Title: Rattus norvegicus Med17 Mediator of RNA polymerase II transcription subunit 17

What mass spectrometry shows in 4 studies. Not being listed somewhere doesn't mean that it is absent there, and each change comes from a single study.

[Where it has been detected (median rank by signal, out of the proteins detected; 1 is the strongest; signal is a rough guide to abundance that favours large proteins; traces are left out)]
* R28 cells [rank 2500 of 4200 (1 study)]
* heart primordium [rank 3400 of 7200 (1 study)]
* spermatocytes [rank 2800 of 4300 (1 study)]
* INS-1E cells [rank 4300 of 10000 (1 study)]
* spermatids [rank 2900 of 4200 (1 study)]
* primitive heart tube [rank 3700 of 7100 (1 study)]

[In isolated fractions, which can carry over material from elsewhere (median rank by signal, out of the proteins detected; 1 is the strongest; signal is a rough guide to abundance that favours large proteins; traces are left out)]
* INS-1E cells, membranes [rank 2400 of 9300 (1 study)]
* INS-1E cells, nucleus [rank 2800 of 9300 (1 study)]

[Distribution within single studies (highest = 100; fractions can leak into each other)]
* fractions of INS-1E cells: membranes 100, nucleus 92, whole 44, cytoplasm 5

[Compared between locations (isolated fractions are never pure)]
* Rattus norvegicus INS-1E cells; cytoplasm vs total lysate: 11-fold lower (n=3)
* Rattus norvegicus INS-1E cells; membrane fraction vs total lysate: 1.9-fold higher (n=3)
* Rattus norvegicus INS-1E cells; nucleus vs total lysate: 1.9-fold higher (n=3)